# XP_017267148.1 myotrophin, Kryptolebias marmoratus

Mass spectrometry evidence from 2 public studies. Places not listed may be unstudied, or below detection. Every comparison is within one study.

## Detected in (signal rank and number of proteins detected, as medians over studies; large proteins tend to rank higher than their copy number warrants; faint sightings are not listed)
- forebrain: #150 of 1200 (1 study)
- brain: #240 of 810 (1 study)
- gonad: #180 of 370 (1 study)
- liver: #400 of 800 (1 study)